== Zinc finger deletion and the RH3 interactome in Arabidopsis thaliana leaves after Pseudomonas syringae DC3000 (HopZ1a) inoculation ==

The Arabidopsis DEAD-box RNA helicase RH3 has a zinc finger domain that the study reports binds ubiquitin and supports immune activation. Anti-GFP pull-downs from plants expressing YFP-tagged RH3 without the zinc finger were compared with those from plants expressing full-length YFP-RH3. Leaves were harvested eight hours after inoculation with Pseudomonas syringae pv. tomato DC3000 carrying HopZ1a, an effector that Arabidopsis recognizes to trigger effector-triggered immunity.

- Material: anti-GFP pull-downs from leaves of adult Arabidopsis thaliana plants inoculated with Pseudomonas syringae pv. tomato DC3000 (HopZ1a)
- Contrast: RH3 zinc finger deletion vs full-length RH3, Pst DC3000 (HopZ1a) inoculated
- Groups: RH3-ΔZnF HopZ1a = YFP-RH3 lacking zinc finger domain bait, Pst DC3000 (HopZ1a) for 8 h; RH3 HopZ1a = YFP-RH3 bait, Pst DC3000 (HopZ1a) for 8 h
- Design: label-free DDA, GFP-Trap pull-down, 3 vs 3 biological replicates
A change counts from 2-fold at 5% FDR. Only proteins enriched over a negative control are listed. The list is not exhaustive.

Of 5856 proteins compared, 11 were higher and 106 lower in “RH3-ΔZnF HopZ1a” than in “RH3 HopZ1a”.

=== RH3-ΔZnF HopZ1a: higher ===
gene_name	protein_name	fold_change	replicates_agreeing
CFM2	CRM-domain containing factor CFM2, chloroplastic	3.5x	3/3
TRM4E	NOL1/NOP2/sun family protein / antitermination NusB domain-containing protein	3.2x	3/3
At2g39670	Radical SAM superfamily protein	3x	3/3
EMB1865	CRS1 / YhbY (CRM) domain-containing protein	2.6x	3/3
PIP1-1	Aquaporin PIP1-1	2.5x	3/3
GPN3	GPN-loop GTPase 3	2.3x	2/2
FDC2	Ferredoxin C 2, chloroplastic	2.3x	3/3
At5g66470	GTPase ERA-like, chloroplastic	2.3x	3/3
VTC2	GDP-L-galactose phosphorylase 1	2.2x	3/3
RH22	DEAD-box ATP-dependent RNA helicase 22	2.2x	3/3
At1g13470	Insecticidal crystal toxin domain-containing protein	2.1x	3/3

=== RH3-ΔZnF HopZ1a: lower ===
gene	description	fold_change	replicates_agreeing
PSAK	Photosystem I reaction center subunit psaK, chloroplastic	20x	3/3
rpl20	Large ribosomal subunit protein bL20c	10x	3/3
rps14	Small ribosomal subunit protein uS14c	7.5x	2/2
RPS24B	Small ribosomal subunit protein eS24y	6x	2/2
RPL13	Large ribosomal subunit protein uL13c	5.3x	3/3
RPS9	Small ribosomal subunit protein uS9c	4.8x	3/3
At3g09800	Coatomer subunit zeta-2	4.4x	2/2
At2g27710	60S acidic ribosomal protein family	4.3x	3/3
RPS13	Small ribosomal subunit protein uS13c	4.2x	3/3
RPL32A	Large ribosomal subunit protein eL32z	4.1x	3/3
PSRP5	Large ribosomal subunit protein cL37	3.9x	3/3
RPS17	Small ribosomal subunit protein uS17c	3.9x	3/3
rps7-A	Small ribosomal subunit protein uS7cz/uS7cy	3.8x	3/3
RPL13B	Large ribosomal subunit protein eL13z	3.7x	3/3
NIT1	Nitrilase 1	3.6x	3/3
At5g48900	Probable pectate lyase 20	3.6x	3/3
RPS20	Small ribosomal subunit protein bS20c	3.6x	3/3
RPL17B	Large ribosomal subunit protein uL22y	3.5x	3/3
RPL4	Large ribosomal subunit protein uL4c	3.4x	3/3
RPL17	Large ribosomal subunit protein bL17c	3.4x	3/3
RPL28	Large ribosomal subunit protein bL28c	3.4x	3/3
RPL35D	Large ribosomal subunit protein uL29w	3.2x	2/2
RPL35A	Large ribosomal subunit protein uL29z	3.2x	3/3
PSRP2	Small ribosomal subunit protein cS22	3.2x	3/3
RPL29	Large ribosomal subunit protein uL29c	3.1x	3/3
TIP41L	TIP41-like protein	3.1x	2/2
RPL15	Large ribosomal subunit protein uL15c	3.1x	3/3
RPL6	Large ribosomal subunit protein uL6c	3x	3/3
rpl16	Large ribosomal subunit protein uL16c	3x	3/3
RPS8A	Small ribosomal subunit protein eS8z	2.9x	3/3
At3g07010	Probable pectate lyase 8	2.9x	2/2
RSZ22	Serine/arginine-rich splicing factor RSZ22	2.9x	3/3
RPL34B	Large ribosomal subunit protein eL34y	2.9x	3/3
RPS31	Small ribosomal subunit protein bTHXc	2.8x	3/3
rps15	Small ribosomal subunit protein uS15c	2.8x	3/3
RPL15B	Large ribosomal subunit protein eL15y	2.8x	3/3
At4g17560	Large ribosomal subunit protein bL19cz	2.8x	3/3
RPS18A	Small ribosomal subunit protein uS13z/uS13y/uS13x	2.8x	3/3
RPS11B	Small ribosomal subunit protein uS17y	2.8x	3/3
RPS13A/RPS13B	Small ribosomal subunit protein uS15z	2.8x	3/3
rps4	Small ribosomal subunit protein uS4c	2.7x	3/3
rpl2-A	Large ribosomal subunit protein uL2cz/uL2cy	2.7x	3/3
APC7	Anaphase-promoting complex subunit 7	2.7x	3/3
RPL19A	Large ribosomal subunit protein eL19x	2.7x	3/3
RPL10AB	Large ribosomal subunit protein uL1y	2.6x	2/2
RPL8C	Large ribosomal subunit protein uL2x	2.6x	3/3
RPS25E	Small ribosomal subunit protein eS25w	2.6x	3/3
RPL37B	Large ribosomal subunit protein eL37y	2.6x	3/3
RPL18AC	Large ribosomal subunit protein eL20x	2.6x	3/3
RPL3A	Large ribosomal subunit protein uL3c	2.5x	3/3
RPL21	Large ribosomal subunit protein bL21c	2.5x	3/3
APF2	Aspartyl protease family protein 2	2.5x	3/3
rpl14	Large ribosomal subunit protein uL14c	2.5x	3/3
PAI2	N-(5'-phosphoribosyl)anthranilate isomerase 2, chloroplastic	2.5x	2/2
rps8	Small ribosomal subunit protein uS8c	2.5x	3/3
RPL10	Large ribosomal subunit protein uL10c	2.4x	3/3
TBL39	Protein trichome birefringence-like 39	2.3x	3/3
rps18	Small ribosomal subunit protein bS18c	2.3x	3/3
RPL18C	Large ribosomal subunit protein eL18x	2.3x	2/2
SR34A	Serine/arginine-rich splicing factor SR34A	2.3x	3/3
HIRD11	Dehydrin HIRD11	2.3x	3/3
At3g19120	AT3g19120/MVI11_3	2.3x	3/3
UPF3	Regulator of nonsense transcripts UPF3	2.3x	3/3
At4g38550	Phospholipase-like protein (PEARLI 4) family protein	2.3x	3/3
RPL26A	Large ribosomal subunit protein uL24z	2.3x	3/3
rpl22	Large ribosomal subunit protein uL22c	2.3x	3/3
RPL27	Large ribosomal subunit protein bL27c	2.3x	3/3
rps2	Small ribosomal subunit protein uS2c	2.2x	3/3
PP2AA2	Serine/threonine-protein phosphatase 2A 65 kDa regulatory subunit A beta isoform	2.2x	3/3
RPS7A	Small ribosomal subunit protein eS7z	2.2x	3/3
ARP9	Actin-related protein 9	2.2x	3/3
DEK3	DEK domain-containing chromatin-associated protein 3	2.2x	3/3
At4g08455	BTB/POZ domain-containing protein At4g08455	2.2x	3/3
RPL36AA	Large ribosomal subunit protein eL42z/eL42y	2.2x	2/2
At5g47190	Large ribosomal subunit protein bL19cy	2.2x	3/3
GRF8	14-3-3-like protein G-BOX factor 14 kappa	2.2x	3/3
At3g03920	Putative H/ACA ribonucleoprotein complex subunit 1-like protein 1	2.2x	2/2
HSP70-2	Heat shock 70 kDa protein 2	2.2x	3/3
RTNLB1	Reticulon-like protein B1	2.1x	3/3
At2g44710	At2g44720/F16B22.21	2.1x	3/3
RPL7B	Large ribosomal subunit protein uL30y	2.1x	3/3
MCO15.16	At5g55210	2.1x	3/3
At5g48800	BTB/POZ domain-containing protein At5g48800	2.1x	3/3
ISTL4	Regulator of Vps4 activity in the MVB pathway protein	2.1x	3/3
RPP0B	Large ribosomal subunit protein uL10y	2.1x	3/3
CRK45	Cysteine-rich receptor-like protein kinase 45	2x	3/3
ARP1	Large ribosomal subunit protein uL3z	2x	3/3
PUMP5	Mitochondrial uncoupling protein 5	2x	3/3
GRF9	14-3-3-like protein GF14 mu	2x	3/3
At3g21810	Zinc finger CCCH domain-containing protein 40	2x	2/2
RPL27AC	Large ribosomal subunit protein uL15x	2x	3/3
NAP1;1	Nucleosome assembly protein 1;1	2x	3/3
RPL19C	Large ribosomal subunit protein eL19y	2x	3/3

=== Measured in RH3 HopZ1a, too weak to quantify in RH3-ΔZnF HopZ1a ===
gene_name	name	replicates_detected
GAPC1	Glyceraldehyde-3-phosphate dehydrogenase GAPC1, cytosolic	3/3
LOTR1	AT5g50150/MPF21_17	3/3
At2g24690	Transcriptional factor B3 family protein	3/3
At2g41960	Uncharacterized protein At2g41960	3/3
SBT1.2	Subtilisin-like protease SBT1.2	3/3
At1g72410	COP1-interacting protein-like protein	3/3
At3g03030	F-box/LRR-repeat protein At3g03030	3/3
CGR3	Probable pectin methylesterase CGR3	3/3
At3g60450	Phosphoglycerate mutase family protein	3/3
At4g01700	At4g01700	3/3
ENODL19	Early nodulin-like protein 19	3/3
EXPA6	Expansin-A6	3/3
CYC1-1	Cytochrome c1 1, heme protein, mitochondrial	3/3

PsaK, the photosystem I subunit, drops most sharply without the zinc finger, followed by many plastid and cytosolic ribosomal proteins such as bL20c, uS14c and eS24y. The CRM-domain proteins CFM2 and EMB1865 and the methyltransferase-like TRM4E instead rise modestly. Full-length and truncated baits come from independent transgenic lines.